**RGD1562415 40S ribosomal protein S26, Rattus norvegicus [A0A0G2K743]**

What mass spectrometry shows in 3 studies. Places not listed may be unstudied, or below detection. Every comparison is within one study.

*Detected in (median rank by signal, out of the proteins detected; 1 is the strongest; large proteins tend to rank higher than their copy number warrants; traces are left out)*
* liver microtissues; #280 of 880 (1 study)
* periodontal ligament; #270 of 600 (1 study)
* Sertoli cells; #1500 of 4400 (1 study)
* spermatids; #1800 of 4200 (1 study)
* spermatocytes; #2000 of 4300 (1 study)